# Pseudomonas aeruginosa PA1880 Probable oxidoreductase

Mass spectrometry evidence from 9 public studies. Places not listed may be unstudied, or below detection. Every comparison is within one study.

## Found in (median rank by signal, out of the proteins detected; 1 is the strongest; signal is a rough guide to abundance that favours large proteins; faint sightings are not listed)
• cultured cells: rank 1300 of 3300 (7 studies, 1100 to 2100)
• cultured cells (Pseudomonas aeruginosa with Pseudomonas phage WCHPA-P1): rank 2000 of 3400 (1 study)
• cultured cells (Pseudomonas aeruginosa with Pseudomonas phage phiKZ): rank 1900 of 3000 (2 studies, 1600 to 2200)

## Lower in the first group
• Pseudomonas aeruginosa cultured in LB medium to early stationary phase | oxaborole-resistant mutant 10 vs wild type | 2.2-fold (n=4)
• Pseudomonas aeruginosa cultured in LB medium to early stationary phase | oxaborole-resistant mutant 11 vs wild type | 2-fold (n=4)